== CDK5 regulatory subunit-associated protein 1-like 1 (CDKAL1) in Canis lupus ==

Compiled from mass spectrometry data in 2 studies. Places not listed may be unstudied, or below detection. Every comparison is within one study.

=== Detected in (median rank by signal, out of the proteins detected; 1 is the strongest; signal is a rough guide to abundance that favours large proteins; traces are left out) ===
- endothelial colony-forming cells: rank 1200 of 7200 (1 study)

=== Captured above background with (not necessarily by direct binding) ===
- anti-GFP pull-downs from MDCK-C7 cells expressing tagged human claudins or GFP | claudin 12 pull-down vs GFP alone | 2.2× (n=4)
- anti-GFP pull-downs from MDCK-C7 cells expressing tagged human claudins or GFP | claudin 5 pull-down vs GFP alone | 2× (n=4)